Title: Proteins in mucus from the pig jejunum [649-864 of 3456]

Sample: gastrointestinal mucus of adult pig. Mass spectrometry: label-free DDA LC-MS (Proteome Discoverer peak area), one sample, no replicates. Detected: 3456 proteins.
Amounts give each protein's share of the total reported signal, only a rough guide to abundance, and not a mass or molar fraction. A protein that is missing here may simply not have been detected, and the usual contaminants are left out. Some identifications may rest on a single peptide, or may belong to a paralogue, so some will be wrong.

{"symbol": "RNPEP", "protein": "Aminopeptidase B isoform a", "share (%)": 0.021}
{"symbol": "PNLIPRP2", "protein": "Triacylglycerol lipase", "share (%)": 0.021}
{"symbol": "CLINT1", "protein": "Clathrin interactor 1", "share (%)": 0.021}
{"symbol": "PSMA5", "protein": "Proteasome subunit alpha type", "share (%)": 0.021}
{"symbol": "CHCHD6", "protein": "MICOS complex subunit", "share (%)": 0.02}
{"symbol": "ND1", "protein": "NADH-ubiquinone oxidoreductase chain 1", "share (%)": 0.02}
{"symbol": "SNRPD2", "protein": "Small nuclear ribonucleoprotein Sm D2", "share (%)": 0.02}
{"symbol": "CLPB", "protein": "ClpB homolog, mitochondrial AAA ATPase chaperonin", "share (%)": 0.02}
{"symbol": "LSM3", "protein": "U6 snRNA-associated Sm-like protein LSm3", "share (%)": 0.02}
{"symbol": "LMNB2", "protein": "Lamin B2", "share (%)": 0.02}
{"symbol": "LOC100512174", "protein": "Novel protein similar to butyrophilin family proteins", "share (%)": 0.02}
{"symbol": "CFB", "protein": "Complement factor B", "share (%)": 0.02}
{"symbol": "ALDH1B1", "protein": "Aldehyde dehydrogenase 1 family member B1", "share (%)": 0.02}
{"symbol": "ALDH18A1", "protein": "Delta-1-pyrroline-5-carboxylate synthase", "share (%)": 0.02}
{"symbol": "A0A286ZNH2", "protein": "Glutathione S-transferase", "share (%)": 0.02}
{"symbol": "A0A5G2R7F0", "protein": "Glutathione S-transferase", "share (%)": 0.02}
{"symbol": "ATP6V1E1", "protein": "ATPase H+ transporting V1 subunit E1", "share (%)": 0.02}
{"symbol": "NUMA1", "protein": "Nuclear mitotic apparatus protein 1", "share (%)": 0.02}
{"symbol": "U2AF2", "protein": "U2 snRNP auxiliary factor large subunit", "share (%)": 0.02}
{"symbol": "PSMA4", "protein": "Proteasome subunit alpha 4", "share (%)": 0.02}
{"symbol": "CAPZB", "protein": "F-actin-capping protein subunit beta", "share (%)": 0.02}
{"symbol": "SAR1A", "protein": "Small COPII coat GTPase SAR1A", "share (%)": 0.02}
{"symbol": "RAB2A", "protein": "RAB2A, member RAS oncogene family", "share (%)": 0.02}
{"symbol": "SEC23B", "protein": "Protein transport protein SEC23", "share (%)": 0.02}
{"symbol": "EIF3A", "protein": "Eukaryotic translation initiation factor 3 subunit A", "share (%)": 0.02}
{"symbol": "RUVBL1", "protein": "RuvB-like helicase", "share (%)": 0.02}
{"symbol": "KTN1", "protein": "Kinectin 1", "share (%)": 0.02}
{"symbol": "RAB11B", "protein": "Uncharacterized protein", "share (%)": 0.02}
{"symbol": "EEF1E1", "protein": "Uncharacterized protein", "share (%)": 0.02}
{"symbol": "RAB14", "protein": "Ras-related protein Rab-14", "share (%)": 0.02}
{"symbol": "EPRS", "protein": "Bifunctional glutamate/proline--tRNA ligase", "share (%)": 0.019}
{"symbol": "A0A287ARG2", "protein": "UBIQUITIN_CONJUGAT_2 domain-containing protein", "share (%)": 0.019}
{"symbol": "TXNRD1", "protein": "Thioredoxin reductase 1, cytoplasmic", "share (%)": 0.019}
{"symbol": "HMGA1", "protein": "High mobility group AT-hook 1", "share (%)": 0.019}
{"symbol": "TXNDC5", "protein": "Thioredoxin domain containing 5", "share (%)": 0.019}
{"symbol": "PIGR", "protein": "Polymeric immunoglobulin receptor", "share (%)": 0.019}
{"symbol": "PDXK", "protein": "Pyridoxal kinase", "share (%)": 0.019}
{"symbol": "NDUFA9", "protein": "NADH:ubiquinone oxidoreductase subunit A9", "share (%)": 0.019}
{"symbol": "SAFB2", "protein": "Scaffold attachment factor B2", "share (%)": 0.019}
{"symbol": "TARS", "protein": "Threonyl-tRNA synthetase", "share (%)": 0.019}
{"symbol": "ACADL", "protein": "Long-chain specific acyl-CoA dehydrogenase, mitochondrial", "share (%)": 0.019}
{"symbol": "TOP1", "protein": "DNA topoisomerase I", "share (%)": 0.019}
{"symbol": "SEC31A", "protein": "SEC31 homolog A, COPII coat complex component", "share (%)": 0.019}
{"symbol": "A0A287A3T6", "protein": "Ig-like domain-containing protein", "share (%)": 0.019}
{"symbol": "SEC23A", "protein": "Protein transport protein SEC23", "share (%)": 0.019}
{"symbol": "EDF1", "protein": "Endothelial differentiation related factor 1", "share (%)": 0.019}
{"symbol": "AIFM1", "protein": "Apoptosis inducing factor mitochondria associated 1", "share (%)": 0.019}
{"symbol": "SLC25A24", "protein": "Uncharacterized protein", "share (%)": 0.019}
{"symbol": "EIF3J", "protein": "Eukaryotic translation initiation factor 3 subunit J", "share (%)": 0.019}
{"symbol": "EIF4A3", "protein": "Eukaryotic initiation factor 4A-III", "share (%)": 0.019}
{"symbol": "DLST", "protein": "Dihydrolipoyllysine-residue succinyltransferase component of 2-oxoglutarate dehydrogenase complex, mitochondrial", "share (%)": 0.019}
{"symbol": "SARS", "protein": "Serine--tRNA ligase, cytoplasmic isoform a", "share (%)": 0.019}
{"symbol": "GMDS", "protein": "GDP-mannose 4,6-dehydratase", "share (%)": 0.019}
{"symbol": "C3", "protein": "Complement C3", "share (%)": 0.019}
{"symbol": "RPL27", "protein": "Large ribosomal subunit protein eL27", "share (%)": 0.018}
{"symbol": "EIF1AX", "protein": "Eukaryotic translation initiation factor 1A, X-chromosomal", "share (%)": 0.018}
{"symbol": "ABHD6", "protein": "Abhydrolase domain containing 6", "share (%)": 0.018}
{"symbol": "MTARC2", "protein": "Mitochondrial amidoxime reducing component 2", "share (%)": 0.018}
{"symbol": "PSMA8", "protein": "Proteasome subunit alpha type", "share (%)": 0.018}
{"symbol": "SEPTIN11", "protein": "Septin 11", "share (%)": 0.018}
{"symbol": "EVL", "protein": "Enah/Vasp-like", "share (%)": 0.018}
{"symbol": "DNAJA2", "protein": "DnaJ heat shock protein family (Hsp40) member A2", "share (%)": 0.018}
{"symbol": "DDX1", "protein": "DEAD-box helicase 1", "share (%)": 0.018}
{"symbol": "KIF5B", "protein": "Kinesin-like protein", "share (%)": 0.018}
{"symbol": "EIF3I", "protein": "Eukaryotic translation initiation factor 3 subunit I", "share (%)": 0.018}
{"symbol": "MTHFD1", "protein": "Methylenetetrahydrofolate dehydrogenase, cyclohydrolase and formyltetrahydrofolate synthetase 1", "share (%)": 0.018}
{"symbol": "ACE2", "protein": "Angiotensin-converting enzyme", "share (%)": 0.018}
{"symbol": "CHTOP", "protein": "Chromatin target of PRMT1", "share (%)": 0.018}
{"symbol": "WDR61", "protein": "WD repeat domain 61", "share (%)": 0.018}
{"symbol": "LOC100157017", "protein": "Uncharacterized protein", "share (%)": 0.018}
{"symbol": "APOB", "protein": "Apolipoprotein B", "share (%)": 0.018}
{"symbol": "TMED2", "protein": "GOLD domain-containing protein", "share (%)": 0.018}
{"symbol": "PRKACA", "protein": "cAMP-dependent protein kinase catalytic subunit alpha", "share (%)": 0.018}
{"symbol": "PRKACB", "protein": "cAMP-dependent protein kinase catalytic subunit beta", "share (%)": 0.018}
{"symbol": "RPL30", "protein": "60S ribosomal protein L30", "share (%)": 0.018}
{"symbol": "SNRNP70", "protein": "Small nuclear ribonucleoprotein U1 subunit 70", "share (%)": 0.018}
{"symbol": "RPL5", "protein": "60S ribosomal protein L5", "share (%)": 0.018}
{"symbol": "LC8", "protein": "Dynein light chain", "share (%)": 0.018}
{"symbol": "IDH3G", "protein": "Isocitrate dehydrogenase", "share (%)": 0.018}
{"symbol": "EEF1B", "protein": "Elongation factor 1-beta", "share (%)": 0.018}
{"symbol": "BANF1", "protein": "Barrier to autointegration factor 1", "share (%)": 0.017}
{"symbol": "CCT7", "protein": "T-complex protein 1 subunit eta", "share (%)": 0.017}
{"symbol": "PFKM", "protein": "ATP-dependent 6-phosphofructokinase", "share (%)": 0.017}
{"symbol": "SPTB", "protein": "Spectrin beta, erythrocytic", "share (%)": 0.017}
{"symbol": "VIM", "protein": "Vimentin", "share (%)": 0.017}
{"symbol": "HK1", "protein": "Uncharacterized protein", "share (%)": 0.017}
{"symbol": "PTPN6", "protein": "Protein tyrosine phosphatase non-receptor type 6", "share (%)": 0.017}
{"symbol": "FABP6", "protein": "Gastrotropin", "share (%)": 0.017}
{"symbol": "NSF", "protein": "N-ethylmaleimide sensitive factor, vesicle fusing ATPase", "share (%)": 0.017}
{"symbol": "PFKL", "protein": "6-phosphofructokinase", "share (%)": 0.017}
{"symbol": "DHX15", "protein": "Pre-mRNA-splicing factor ATP-dependent RNA helicase DHX15", "share (%)": 0.017}
{"symbol": "UGGT1", "protein": "UDP-glucose glycoprotein glucosyltransferase 1", "share (%)": 0.017}
{"symbol": "RAB4B", "protein": "Uncharacterized protein", "share (%)": 0.017}
{"symbol": "HSPH1", "protein": "Heat shock protein 105 kDa isoform 1", "share (%)": 0.017}
{"symbol": "DPP3", "protein": "Dipeptidyl peptidase 3", "share (%)": 0.017}
{"symbol": "AP2A1", "protein": "AP-2 complex subunit alpha", "share (%)": 0.017}
{"symbol": "VPS35", "protein": "Vacuolar protein sorting-associated protein 35", "share (%)": 0.017}
{"symbol": "ATP2A1", "protein": "Calcium-transporting ATPase", "share (%)": 0.017}
{"symbol": "SNRPD1", "protein": "Small nuclear ribonucleoprotein Sm D1", "share (%)": 0.017}
{"symbol": "SERPINC1", "protein": "Uncharacterized protein", "share (%)": 0.017}
{"symbol": "PPP1CC", "protein": "Serine/threonine-protein phosphatase", "share (%)": 0.017}
{"symbol": "RBP2", "protein": "Retinol-binding protein 2", "share (%)": 0.017}
{"symbol": "WARS", "protein": "Tryptophan--tRNA ligase, cytoplasmic", "share (%)": 0.017}
{"symbol": "TLN2", "protein": "Talin 2", "share (%)": 0.017}
{"symbol": "NKL", "protein": "Antimicrobial peptide NK-lysin", "share (%)": 0.016}
{"symbol": "DSC2", "protein": "Desmocollin 2", "share (%)": 0.016}
{"symbol": "FUNDC1", "protein": "FUN14 domain containing 1", "share (%)": 0.016}
{"symbol": "DIABLO", "protein": "Uncharacterized protein", "share (%)": 0.016}
{"symbol": "ASL", "protein": "Uncharacterized protein", "share (%)": 0.016}
{"symbol": "SOD2", "protein": "Superoxide dismutase", "share (%)": 0.016}
{"symbol": "GPD2", "protein": "Glycerol-3-phosphate dehydrogenase 2", "share (%)": 0.016}
{"symbol": "LOC102157603", "protein": "Vitellogenin domain-containing protein", "share (%)": 0.016}
{"symbol": "GBP2", "protein": "Uncharacterized protein", "share (%)": 0.016}
{"symbol": "NT5C", "protein": "5', 3'-nucleotidase, cytosolic", "share (%)": 0.016}
{"symbol": "SLC3A2", "protein": "Solute carrier family 3 member 2", "share (%)": 0.016}
{"symbol": "ACAT1", "protein": "Acetyl-CoA acetyltransferase 1", "share (%)": 0.016}
{"symbol": "PRPF8", "protein": "Pre-mRNA processing factor 8", "share (%)": 0.016}
{"symbol": "SDHD", "protein": "Succinate dehydrogenase [ubiquinone] cytochrome b small subunit, mitochondrial", "share (%)": 0.016}
{"symbol": "CORO2A", "protein": "Coronin", "share (%)": 0.016}
{"symbol": "RBM47", "protein": "RNA binding motif protein 47", "share (%)": 0.016}
{"symbol": "NCDN", "protein": "Neurochondrin", "share (%)": 0.016}
{"symbol": "ALDH5A1", "protein": "Uncharacterized protein", "share (%)": 0.016}
{"symbol": "PTPRC", "protein": "Protein tyrosine phosphatase receptor type C", "share (%)": 0.016}
{"symbol": "TCN1", "protein": "Transcobalamin-1", "share (%)": 0.016}
{"symbol": "CYP2J34", "protein": "Cytochrome P450 2J2", "share (%)": 0.016}
{"symbol": "LOC100624590", "protein": "RNA helicase", "share (%)": 0.016}
{"symbol": "RAB25", "protein": "RAB25, member RAS oncogene family", "share (%)": 0.016}
{"symbol": "PURA", "protein": "Purine rich element binding protein A", "share (%)": 0.016}
{"symbol": "ST3GAL1", "protein": "CMP-N-acetylneuraminate-beta-galactosamide-alpha-2,3-sialyltransferase 1", "share (%)": 0.016}
{"symbol": "MISP", "protein": "Mitotic spindle positioning", "share (%)": 0.016}
{"symbol": "ECHDC2", "protein": "Enoyl-CoA hydratase domain containing 2", "share (%)": 0.016}
{"symbol": "DNAJB1", "protein": "J domain-containing protein", "share (%)": 0.016}
{"symbol": "DSG2", "protein": "Desmoglein 2", "share (%)": 0.016}
{"symbol": "RIC8A", "protein": "RIC8 guanine nucleotide exchange factor A", "share (%)": 0.016}
{"symbol": "ADH5", "protein": "Uncharacterized protein", "share (%)": 0.016}
{"symbol": "TOMM40", "protein": "Translocase of outer mitochondrial membrane 40", "share (%)": 0.015}
{"symbol": "ACAA1", "protein": "3-ketoacyl-CoA thiolase, peroxisomal isoform X1", "share (%)": 0.015}
{"symbol": "P12067", "protein": "Lysozyme C-1", "share (%)": 0.015}
{"symbol": "NARS", "protein": "Asparaginyl-tRNA synthetase", "share (%)": 0.015}
{"symbol": "SYNCRIP", "protein": "Synaptotagmin binding cytoplasmic RNA interacting protein", "share (%)": 0.015}
{"symbol": "NME3", "protein": "Nucleoside diphosphate kinase", "share (%)": 0.015}
{"symbol": "DCTN2", "protein": "Dynactin subunit 2", "share (%)": 0.015}
{"symbol": "HP1BP3", "protein": "Heterochromatin protein 1 binding protein 3", "share (%)": 0.015}
{"symbol": "ACSL5", "protein": "Acyl-CoA synthetase long chain family member 5", "share (%)": 0.015}
{"symbol": "SF3B3", "protein": "Splicing factor 3B subunit 3", "share (%)": 0.015}
{"symbol": "VPS26A", "protein": "VPS26, retromer complex component A", "share (%)": 0.015}
{"symbol": "MANF", "protein": "Uncharacterized protein", "share (%)": 0.015}
{"symbol": "LSP1", "protein": "Lymphocyte specific protein 1", "share (%)": 0.015}
{"symbol": "C1QA", "protein": "Complement C1q subcomponent subunit A", "share (%)": 0.015}
{"symbol": "RAB3B", "protein": "RAB3B, member RAS oncogene family", "share (%)": 0.015}
{"symbol": "PITPNA", "protein": "Phosphatidylinositol transfer protein alpha", "share (%)": 0.015}
{"symbol": "CTSD", "protein": "Cathepsin D", "share (%)": 0.015}
{"symbol": "MGAM2", "protein": "Maltase-glucoamylase 2 (putative)", "share (%)": 0.015}
{"symbol": "NUCB1", "protein": "Nucleobindin 1", "share (%)": 0.015}
{"symbol": "CTSW", "protein": "Cathepsin W", "share (%)": 0.015}
{"symbol": "CD9", "protein": "Tetraspanin", "share (%)": 0.015}
{"symbol": "LOC110260088", "protein": "Eukaryotic translation initiation factor 3 subunit C", "share (%)": 0.015}
{"symbol": "PNP", "protein": "Purine nucleoside phosphorylase", "share (%)": 0.015}
{"symbol": "ENO3", "protein": "Beta-enolase", "share (%)": 0.015}
{"symbol": "OLFM4", "protein": "Olfactomedin 4", "share (%)": 0.015}
{"symbol": "CAPZA2", "protein": "F-actin-capping protein subunit alpha-2", "share (%)": 0.015}
{"symbol": "ACSS2", "protein": "Acetyl-coenzyme A synthetase, cytoplasmic isoform 1", "share (%)": 0.015}
{"symbol": "GPS1", "protein": "G protein pathway suppressor 1", "share (%)": 0.015}
{"symbol": "TTR", "protein": "Transthyretin", "share (%)": 0.014}
{"symbol": "CAPN1", "protein": "Calpain-1 catalytic subunit", "share (%)": 0.014}
{"symbol": "LOC102158214", "protein": "Butyrophilin subfamily 1 member A1 isoform X1", "share (%)": 0.014}
{"symbol": "COPE", "protein": "Coatomer subunit epsilon", "share (%)": 0.014}
{"symbol": "CAB39", "protein": "Calcium-binding protein 39", "share (%)": 0.014}
{"symbol": "FGB", "protein": "Fibrinogen beta chain", "share (%)": 0.014}
{"symbol": "FGA", "protein": "Fibrinogen alpha chain", "share (%)": 0.014}
{"symbol": "PLP2", "protein": "MARVEL domain-containing protein", "share (%)": 0.014}
{"symbol": "SNRPD3", "protein": "Uncharacterized protein", "share (%)": 0.014}
{"symbol": "EFHD1", "protein": "EF-hand domain family member D1", "share (%)": 0.014}
{"symbol": "NADK2", "protein": "NAD kinase 2, mitochondrial", "share (%)": 0.014}
{"symbol": "SEPTIN2", "protein": "Septin 2", "share (%)": 0.014}
{"symbol": "SLC25A13", "protein": "Solute carrier family 25 member 13", "share (%)": 0.014}
{"symbol": "ACE", "protein": "Angiotensin-converting enzyme", "share (%)": 0.014}
{"symbol": "A0A5G2QLM3", "protein": "Uncharacterized protein", "share (%)": 0.014}
{"symbol": "MGST2", "protein": "Microsomal glutathione S-transferase 2", "share (%)": 0.014}
{"symbol": "ENO2", "protein": "Enolase 2", "share (%)": 0.014}
{"symbol": "TTLL12", "protein": "Tubulin tyrosine ligase like 12", "share (%)": 0.014}
{"symbol": "ATP6V0C", "protein": "Uncharacterized protein", "share (%)": 0.014}
{"symbol": "SEC24C", "protein": "SEC24 homolog C, COPII coat complex component", "share (%)": 0.014}
{"symbol": "AP1G1", "protein": "AP-1 complex subunit gamma-1", "share (%)": 0.014}
{"symbol": "HSD17B10", "protein": "Hydroxysteroid 17-beta dehydrogenase 10", "share (%)": 0.014}
{"symbol": "CYP51A1", "protein": "Lanosterol 14-alpha demethylase", "share (%)": 0.014}
{"symbol": "P16225", "protein": "Sodium/potassium ATPase inhibitor SPAI-2", "share (%)": 0.014}
{"symbol": "SF3A1", "protein": "Splicing factor 3a subunit 1", "share (%)": 0.014}
{"symbol": "PSMD11", "protein": "Proteasome 26S subunit, non-ATPase 11", "share (%)": 0.014}
{"symbol": "GGT1", "protein": "Glutathione hydrolase 1 proenzyme", "share (%)": 0.014}
{"symbol": "MAPRE1", "protein": "Microtubule associated protein RP/EB family member 1", "share (%)": 0.014}
{"symbol": "GSR", "protein": "Glutathione-disulfide reductase", "share (%)": 0.014}
{"symbol": "LHPP", "protein": "Phospholysine phosphohistidine inorganic pyrophosphate phosphatase", "share (%)": 0.014}
{"symbol": "PABPC1", "protein": "Polyadenylate-binding protein", "share (%)": 0.014}
{"symbol": "BDH1", "protein": "3-hydroxybutyrate dehydrogenase 1", "share (%)": 0.014}
{"symbol": "NDUFC2", "protein": "NADH dehydrogenase ubiquinone 1 subunit C2", "share (%)": 0.014}
{"symbol": "SEPTIN9", "protein": "Septin 9", "share (%)": 0.014}
{"symbol": "PTBP3", "protein": "Polypyrimidine tract binding protein 3", "share (%)": 0.013}
{"symbol": "ATL2", "protein": "Atlastin GTPase 2", "share (%)": 0.013}
{"symbol": "NDUFV1", "protein": "NADH dehydrogenase [ubiquinone] flavoprotein 1, mitochondrial", "share (%)": 0.013}
{"symbol": "VPS4B", "protein": "Vacuolar protein sorting 4 homolog B", "share (%)": 0.013}
{"symbol": "FUBP1", "protein": "Far upstream element binding protein 1", "share (%)": 0.013}
{"symbol": "APMAP", "protein": "Adipocyte plasma membrane associated protein", "share (%)": 0.013}
{"symbol": "TES", "protein": "Testin", "share (%)": 0.013}
{"symbol": "EIF3B", "protein": "Eukaryotic translation initiation factor 3 subunit B", "share (%)": 0.013}
{"symbol": "NPC1L1", "protein": "NPC1 like intracellular cholesterol transporter 1", "share (%)": 0.013}
{"symbol": "SPTBN2", "protein": "Spectrin beta chain, non-erythrocytic 2 isoform X2", "share (%)": 0.013}
{"symbol": "PPP2CA", "protein": "Serine/threonine-protein phosphatase 2A catalytic subunit alpha isoform", "share (%)": 0.013}
{"symbol": "FSCN1", "protein": "Fascin", "share (%)": 0.013}
{"symbol": "STX12", "protein": "Uncharacterized protein", "share (%)": 0.013}
{"symbol": "CAND1", "protein": "Cullin associated and neddylation dissociated 1", "share (%)": 0.013}
{"symbol": "RAB35", "protein": "Uncharacterized protein", "share (%)": 0.013}
{"symbol": "GDPD3", "protein": "Glycerophosphodiester phosphodiesterase domain containing 3", "share (%)": 0.013}
{"symbol": "QDPR", "protein": "Dihydropteridine reductase", "share (%)": 0.013}
{"symbol": "GLRX", "protein": "Glutaredoxin-1", "share (%)": 0.013}
{"symbol": "ACLY", "protein": "ATP-citrate synthase", "share (%)": 0.013}